Mycolicibacterium smegmatis gdh (NAD-specific glutamate dehydrogenase)

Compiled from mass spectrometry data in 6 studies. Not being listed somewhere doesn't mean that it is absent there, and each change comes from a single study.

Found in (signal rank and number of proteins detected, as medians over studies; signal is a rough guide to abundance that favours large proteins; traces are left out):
• cultured cells [no. 420 of 3600 (5 studies, 360 to 660)]

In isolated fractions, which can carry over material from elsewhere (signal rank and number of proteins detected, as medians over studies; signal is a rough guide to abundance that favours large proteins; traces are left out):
• cultured cells, ribosomes [no. 320 of 3100 (1 study)]
• cultured cells, soluble fraction [no. 230 of 1600 (1 study)]